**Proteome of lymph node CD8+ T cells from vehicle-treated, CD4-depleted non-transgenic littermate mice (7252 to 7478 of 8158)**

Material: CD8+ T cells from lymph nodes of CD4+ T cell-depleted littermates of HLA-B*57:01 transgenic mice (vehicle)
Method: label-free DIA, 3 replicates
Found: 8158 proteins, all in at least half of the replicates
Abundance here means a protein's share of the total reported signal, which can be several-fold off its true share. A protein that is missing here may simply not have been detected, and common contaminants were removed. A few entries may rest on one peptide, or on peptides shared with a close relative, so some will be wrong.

gene,accession,name,share (ppm),detected in
Hspg2,Q05793,Basement membrane-specific heparan sulfate proteoglycan core protein,1.3,2/3
Pja1,O55176,E3 ubiquitin-protein ligase Praja-1,1.3,3/3
P01644,P01644,Ig kappa chain V-V region HP R16.7,1.3,3/3
Cpped1,Q8BFS6,Serine/threonine-protein phosphatase CPPED1,1.3,3/3
Rassf3,Q99P51,Ras association domain-containing protein 3,1.3,3/3
Rxra,P28700,Retinoic acid receptor RXR-alpha,1.3,3/3
Zfat,Q7TS63,Zinc finger protein ZFAT,1.3,3/3
Klhl20,Q8VCK5,Kelch-like protein 20,1.3,3/3
Csnk1e,Q9JMK2,Casein kinase I isoform epsilon,1.3,3/3
Fancd2,Q80V62,Fanconi anemia group D2 protein homolog,1.3,3/3
Macir,Q8VEB3,Macrophage immunometabolism regulator,1.3,3/3
Zbed6,D2EAC2,Zinc finger BED domain-containing protein 6,1.3,3/3
Gtf3a,Q8VHT7,Transcription factor IIIA,1.3,3/3
Luzp1,Q8R4U7,Leucine zipper protein 1,1.3,3/3
Ptgr1,Q91YR9,Prostaglandin reductase 1,1.3,3/3
Actl6b,Q99MR0,Actin-like protein 6B,1.3,3/3
Bcl6,P41183,B-cell lymphoma 6 protein homolog,1.3,3/3
Myo19,Q5SV80,Unconventional myosin-XIX,1.3,3/3
Smcr8,Q3UMB5,Guanine nucleotide exchange protein SMCR8,1.3,3/3
Nfat5,Q9WV30,Nuclear factor of activated T-cells 5,1.3,3/3
Kif22,Q3V300,Kinesin-like protein KIF22,1.3,3/3
Q8K207,Q8K207,Uncharacterized protein C1orf21 homolog,1.3,3/3
Casp8ap2,Q9WUF3,CASP8-associated protein 2,1.3,3/3
Akt3,Q9WUA6,RAC-gamma serine/threonine-protein kinase,1.3,3/3
Gnb4,P29387,Guanine nucleotide-binding protein subunit beta-4,1.3,3/3
Aqp6,Q8C4A0,Aquaporin-6,1.2,3/3
Sesn1,P58006,Sestrin-1,1.2,3/3
Dlg4,Q62108,Disks large homolog 4,1.2,3/3
Tmem106a,Q8VC04,Transmembrane protein 106A,1.2,2/3
Znf316,Q6PGE4,Zinc finger protein 316,1.2,3/3
Aurkb,O70126,Aurora kinase B,1.2,3/3
TCAIM,Q66JZ4,"T-cell activation inhibitor, mitochondrial",1.2,3/3
Lgalsl,Q8VED9,Galectin-related protein,1.2,3/3
Nek3,Q9R0A5,Serine/threonine-protein kinase Nek3,1.2,3/3
Mex3c,Q05A36,RNA-binding E3 ubiquitin-protein ligase MEX3C,1.2,3/3
Tlr3,Q99MB1,Toll-like receptor 3,1.2,3/3
Mgme1,Q9CXC3,Mitochondrial genome maintenance exonuclease 1,1.2,3/3
Zzz3,Q6KAQ7,ZZ-type zinc finger-containing protein 3,1.2,3/3
Zfp54,E9PW05,Zinc finger protein 54,1.2,3/3
Pheta1,Q8BH49,Sesquipedalian-1,1.2,3/3
Twsg1,Q9EP52,Twisted gastrulation protein homolog 1,1.2,3/3
Slc35b3,Q922Q5,Adenosine 3'-phospho 5'-phosphosulfate transporter 2,1.2,3/3
Prkcz,Q02956,Protein kinase C zeta type,1.2,3/3
Tmub1,Q9JMG3,Transmembrane and ubiquitin-like domain-containing protein 1,1.2,3/3
Lamc1,P02468,Laminin subunit gamma-1,1.2,3/3
Zbtb3,Q91X45,Zinc finger and BTB domain-containing protein 3,1.2,3/3
Ddah1,Q9CWS0,"N(G),N(G)-dimethylarginine dimethylaminohydrolase 1",1.2,2/3
Adam19,O35674,Disintegrin and metalloproteinase domain-containing protein 19,1.2,3/3
Acp3,Q8CE08,Prostatic acid phosphatase,1.2,3/3
Rpl37,Q9D823,Large ribosomal subunit protein eL37,1.2,3/3
Wipf2,Q6PEV3,WAS/WASL-interacting protein family member 2,1.2,3/3
Entpd1,P55772,Ectonucleoside triphosphate diphosphohydrolase 1,1.2,3/3
Haspin,Q9Z0R0,Serine/threonine-protein kinase haspin,1.2,3/3
Ripor1,Q68FE6,Rho family-interacting cell polarization regulator 1,1.2,3/3
Plekha6,Q7TQG1,Pleckstrin homology domain-containing family A member 6,1.2,3/3
Pla2g6,P97819,85/88 kDa calcium-independent phospholipase A2,1.2,3/3
Stk38l,Q7TSE6,Serine/threonine-protein kinase 38-like,1.2,3/3
Il3ra,P26952,Interleukin-3 receptor subunit alpha,1.2,3/3
P01787,P01787,Ig heavy chain V regions TEPC 15/S107/HPCM1/HPCM2/HPCM3,1.2,3/3
Slc30a9,Q5IRJ6,"Proton-coupled zinc antiporter SLC30A9, mitochondrial",1.2,3/3
Irf5,P56477,Interferon regulatory factor 5,1.2,2/3
Ttyh3,Q6P5F7,Protein tweety homolog 3,1.2,3/3
Relt,Q8BX43,Tumor necrosis factor receptor superfamily member 19L,1.2,3/3
Rcor3,Q6PGA0,REST corepressor 3,1.2,3/3
Rmi2,Q3UPE3,RecQ-mediated genome instability protein 2,1.2,2/3
Blk,P16277,Tyrosine-protein kinase Blk,1.2,2/3
Rad51d,O55230,DNA repair protein RAD51 homolog 4,1.2,3/3
Sos2,Q02384,Son of sevenless homolog 2,1.2,3/3
Romo1,P60603,Reactive oxygen species modulator 1,1.2,3/3
Trpm7,Q923J1,Transient receptor potential cation channel subfamily M member 7,1.2,3/3
Phc1,Q64028,Polyhomeotic-like protein 1,1.2,3/3
Msrb1,Q9JLC3,Methionine-R-sulfoxide reductase B1,1.2,2/3
Gas7,Q60780,Growth arrest-specific protein 7,1.2,3/3
Neurl4,Q5NCX5,Neuralized-like protein 4,1.2,3/3
Q9D2X8,Q9D2X8,Uncharacterized protein C8orf76 homolog,1.2,3/3
Serpina1a/Serpina1c,P07758,Alpha-1-antitrypsin 1-1,1.2,3/3
Prnp,P04925,Major prion protein,1.2,2/3
Sipa1l3,G3X9J0,Signal-induced proliferation-associated 1-like protein 3,1.2,3/3
Dock4,P59764,Dedicator of cytokinesis protein 4,1.2,3/3
Tatdn3,Q3U1C6,Putative deoxyribonuclease TATDN3,1.2,3/3
Styx,Q60969,Serine/threonine/tyrosine-interacting protein,1.2,3/3
Maco1,Q7TQE6,Macoilin,1.2,3/3
Cul9,Q80TT8,Cullin-9,1.2,3/3
Setd5,Q5XJV7,Histone-lysine N-methyltransferase SETD5,1.2,3/3
Atg4d,Q8BGV9,Cysteine protease ATG4D,1.2,2/3
Gca,Q8VC88,Grancalcin,1.2,3/3
Ufsp1,Q9CZP0,Ufm1-specific protease 1,1.2,3/3
Tmem154,Q8C4Q9,Transmembrane protein 154,1.2,3/3
Tagap,B2RWW0,T-cell activation Rho GTPase-activating protein,1.2,3/3
Rfx3,P48381,Transcription factor RFX3,1.2,3/3
Mbnl2,Q8C181,Muscleblind-like protein 2,1.2,3/3
Cenpo,Q8K015,Centromere protein O,1.2,3/3
Slc37a2,Q9WU81,Glucose-6-phosphate exchanger SLC37A2,1.2,3/3
Ugt1a6,Q64435,UDP-glucuronosyltransferase 1A6,1.2,3/3
Ip6k1,Q6PD10,Inositol hexakisphosphate kinase 1,1.2,3/3
Tasp1,Q8R1G1,Threonine aspartase 1,1.2,2/3
Hbp1,Q8R316,HMG box-containing protein 1,1.2,3/3
Cenpb,P27790,Major centromere autoantigen B,1.2,3/3
Cluap1,Q8R3P7,Clusterin-associated protein 1,1.2,3/3
Poglut3,G5E897,Protein O-glucosyltransferase 3,1.2,3/3
Sirt3,Q8R104,NAD-dependent protein deacetylase sirtuin-3,1.1,3/3
Katnip,Q8C753,Katanin-interacting protein,1.1,3/3
Ccl9,P51670,C-C motif chemokine 9,1.1,3/3
Ankrd46,Q8BTZ5,Ankyrin repeat domain-containing protein 46,1.1,3/3
Armc5,Q5EBP3,Armadillo repeat-containing protein 5,1.1,3/3
Myc,P01108,Myc proto-oncogene protein,1.1,3/3
Mxd1,P50538,Max dimerization protein 1,1.1,3/3
Dcaf12,Q8BGZ3,DDB1- and CUL4-associated factor 12,1.1,3/3
Tmem267,Q8VDR5,Transmembrane protein 267,1.1,3/3
Cnep1r1,Q3UJ81,Nuclear envelope phosphatase-regulatory subunit 1,1.1,3/3
Tmem59,Q9QY73,Transmembrane protein 59,1.1,3/3
Wdr25,E9Q349,WD repeat-containing protein 25,1.1,3/3
Ddhd1,Q80YA3,Phospholipase DDHD1,1.1,3/3
Ank3,G5E8K5,Ankyrin-3,1.1,3/3
Zscan2,Q07230,Zinc finger and SCAN domain-containing protein 2,1.1,3/3
Fcgrt,Q61559,IgG receptor FcRn large subunit p51,1.1,3/3
B4galt7,Q8R087,"Beta-1,4-galactosyltransferase 7",1.1,3/3
Atg10,Q8R1P4,Ubiquitin-like-conjugating enzyme ATG10,1.1,3/3
Tmem70,Q921N7,"Transmembrane protein 70, mitochondrial",1.1,3/3
Hrg,Q9ESB3,Histidine-rich glycoprotein,1.1,3/3
Emilin1,Q99K41,EMILIN-1,1.1,3/3
Cenph,Q9QYM8,Centromere protein H,1.1,3/3
Marchf7,Q9WV66,E3 ubiquitin-protein ligase MARCHF7,1.1,3/3
Anpep,P97449,Aminopeptidase N,1.1,3/3
Cdc42bpb,Q7TT50,Serine/threonine-protein kinase MRCK beta,1.1,3/3
Mphosph9,A6H5Y1,M-phase phosphoprotein 9,1.1,3/3
Rabl3,Q9D4V7,Rab-like protein 3,1.1,2/3
Rad51b,O35719,DNA repair protein RAD51 homolog 2,1.1,3/3
Kif3b,Q61771,Kinesin-like protein KIF3B,1.1,3/3
Mospd3,Q8BGG6,Motile sperm domain-containing protein 3,1.1,3/3
Gnaq,P21279,Guanine nucleotide-binding protein G(q) subunit alpha,1.1,3/3
Miga1,Q4QQM5,Mitoguardin 1,1.1,3/3
Uevld,Q3U1V6,Ubiquitin-conjugating enzyme E2 variant 3,1.1,3/3
Ifnar1,P33896,Interferon alpha/beta receptor 1,1.1,3/3
Pklr,P53657,Pyruvate kinase PKLR,1.1,3/3
Otud3,B1AZ99,OTU domain-containing protein 3,1.1,3/3
Aamdc,Q8R0P4,Mth938 domain-containing protein,1.1,3/3
Znf507,Q6ZPY5,Zinc finger protein 507,1.1,3/3
Tlr7,P58681,Toll-like receptor 7,1.1,3/3
Hdhd3,Q9CYW4,Haloacid dehalogenase-like hydrolase domain-containing protein 3,1.1,3/3
Arhgap11a,Q80Y19,Rho GTPase-activating protein 11A,1.1,3/3
Fbh1,Q8K2I9,F-box DNA helicase 1,1.1,3/3
Sprtn,G3X912,DNA-dependent metalloprotease SPRTN,1.1,3/3
Tada2a,Q8CHV6,Transcriptional adapter 2-alpha,1.1,3/3
Iffo2,Q8R2V2,Intermediate filament family orphan 2,1.1,3/3
Znf219,Q6IQX8,Zinc finger protein 219,1.1,3/3
Hmmr,Q00547,Hyaluronan mediated motility receptor,1.1,3/3
Lcmt2,Q8BYR1,tRNA wybutosine-synthesizing protein 4,1.1,3/3
Q3UE31,Q3UE31,Uncharacterized protein KIAA0930 homolog,1.1,3/3
Klhl12,Q8BZM0,Kelch-like protein 12,1.1,3/3
Ifitm2,Q99J93,Interferon-induced transmembrane protein 2,1.1,3/3
Q9CYI0,Q9CYI0,Protein Njmu-R1,1.1,3/3
Tab3,Q571K4,TGF-beta-activated kinase 1 and MAP3K7-binding protein 3,1.1,3/3
Brca1,P48754,Breast cancer type 1 susceptibility protein homolog,1.1,3/3
Pde4a,O89084,"3',5'-cyclic-AMP phosphodiesterase 4A",1.1,3/3
Tpm2,P58774,Tropomyosin beta chain,1.1,3/3
Arhgef38,Q80VK6,Rho guanine nucleotide exchange factor 38,1.1,2/3
Calhm2,Q8VEC4,Calcium homeostasis modulator protein 2,1.1,3/3
Spata2,Q8K004,Spermatogenesis-associated protein 2,1.1,3/3
Cript,O70333,Cysteine-rich PDZ-binding protein,1.1,3/3
Ddah2,Q99LD8,Putative hydrolase DDAH2,1.1,2/3
Ubxn2a,Q99KJ0,UBX domain-containing protein 2A,1.1,3/3
Glcci1,Q8K3I9,Glucocorticoid-induced transcript 1 protein,1.1,3/3
Q8R092,Q8R092,Protein C1orf43 homolog,1.1,3/3
Cnih1,O35372,Protein cornichon homolog 1,1.1,3/3
Rab30,Q923S9,Ras-related protein Rab-30,1.1,3/3
Atpsckmt,Q9D1Z3,ATP synthase subunit C lysine N-methyltransferase,1.1,3/3
Fads2,Q9Z0R9,Acyl-CoA 6-desaturase,1.1,2/3
Ckmt2,Q6P8J7,"Creatine kinase S-type, mitochondrial",1.1,3/3
Asb15,Q8VHS6,Ankyrin repeat and SOCS box protein 15,1.1,2/3
Apobec1,P51908,C->U-editing enzyme APOBEC-1,1.1,3/3
Paqr8,Q80ZE5,Membrane progestin receptor beta,1.1,3/3
Col6a1,Q04857,Collagen alpha-1(VI) chain,1.1,3/3
Gpatch11,Q3UFS4,G patch domain-containing protein 11,1.1,3/3
Fam185a,Q7TPD2,Protein FAM185A,1.1,3/3
Rab5if,Q9CQT9,GEL complex subunit OPTI,1.1,2/3
Yipf6,Q8BR70,Protein YIPF6,1.1,3/3
Atp7a,Q64430,Copper-transporting ATPase 1,1.1,3/3
Tox,Q66JW3,Thymocyte selection-associated high mobility group box protein TOX,1.1,3/3
Cxcr3,O88410,C-X-C chemokine receptor type 3,1.1,3/3
Tmem39a,Q9CYC3,Transmembrane protein 39A,1.1,3/3
Zbed3,Q9D0L1,Zinc finger BED domain-containing protein 3,1.1,3/3
Fbxw2,Q60584,F-box/WD repeat-containing protein 2,1.1,3/3
Cep63,Q3UPP8,Centrosomal protein of 63 kDa,1.1,3/3
Rnf139,Q7TMV1,E3 ubiquitin-protein ligase RNF139,1.1,3/3
Rubcn,Q80U62,Run domain Beclin-1-interacting and cysteine-rich domain-containing protein,1.1,3/3
Herpud1,Q9JJK5,Homocysteine-responsive endoplasmic reticulum-resident ubiquitin-like domain member 1 protein,1.1,3/3
Fads1,Q920L1,Acyl-CoA (8-3)-desaturase,1.1,3/3
Paat,Q9D2Q3,ATPase PAAT,1.1,3/3
Uba1y,P31254,Ubiquitin-like modifier-activating enzyme 1 Y,1.1,3/3
Brf1,Q8CFK2,Transcription factor IIIB 90 kDa subunit,1.1,3/3
Slc39a6,Q8C145,Zinc transporter ZIP6,1.1,3/3
Bgn,P28653,Biglycan,1,2/3
Fbxw4,Q9JMJ2,F-box/WD repeat-containing protein 4,1,2/3
Mcph1,Q7TT79,Microcephalin,1,3/3
Fastkd1,Q6DI86,"FAST kinase domain-containing protein 1, mitochondrial",1,3/3
Fbxl4,Q8BH70,F-box/LRR-repeat protein 4,1,3/3
Lima1,Q9ERG0,LIM domain and actin-binding protein 1,1,3/3
Slc35a1,Q61420,CMP-sialic acid transporter,1,3/3
Dtx1,Q61010,E3 ubiquitin-protein ligase DTX1,1,3/3
Znf513,Q6PD29,Zinc finger protein 513,1,3/3
Mapk12,O08911,Mitogen-activated protein kinase 12,1,3/3
Mthfr,Q9WU20,Methylenetetrahydrofolate reductase (NADPH),1,3/3
Pou2f2,Q00196,"POU domain, class 2, transcription factor 2",1,3/3
Scmh1,Q8K214,Polycomb protein SCMH1,1,3/3
Enpp5,Q9EQG7,Ectonucleotide pyrophosphatase/phosphodiesterase family member 5,1,3/3
Tmem222,Q8BVA2,Transmembrane protein 222,1,3/3
Coa8,Q9CQW7,Cytochrome c oxidase assembly factor 8,1,3/3
Sord,Q64442,Sorbitol dehydrogenase,1,3/3
Pkmyt1,Q9ESG9,Membrane-associated tyrosine- and threonine-specific cdc2-inhibitory kinase,1,3/3
Mob3b,Q8VE04,MOB kinase activator 3B,1,3/3
Tmtc3,Q8BRH0,Protein O-mannosyl-transferase TMTC3,1,3/3
Zbtb5,Q7TQG0,Zinc finger and BTB domain-containing protein 5,1,3/3
Zfp120,Q8BZW4,Zinc finger protein 120,1,3/3
Tmem219,Q9D123,Insulin-like growth factor-binding protein 3 receptor,1,3/3
Znhit3,Q9CQK1,Zinc finger HIT domain-containing protein 3,1,3/3
Fbxo30,Q8BJL1,F-box only protein 30,1,3/3
Brf2,Q3UAW9,Transcription factor IIIB 50 kDa subunit,1,3/3
Rab12,P35283,Ras-related protein Rab-12,1,3/3
Cd200r4,Q6XJV4,Cell surface glycoprotein CD200 receptor 4,1,3/3
Slc35c2,Q8VCX2,Solute carrier family 35 member C2,1,3/3
Mettl6,Q8BVH9,tRNA N(3)-cytidine methyltransferase METTL6,1,3/3
Abcb11,Q9QY30,Bile salt export pump,1,3/3
Retn,Q99P87,Resistin,1,2/3
Qsox1,Q8BND5,Sulfhydryl oxidase 1,1,3/3
Klhl18,E9Q4F2,Kelch-like protein 18,1,3/3
Dennd5a,Q6PAL8,DENN domain-containing protein 5A,1,3/3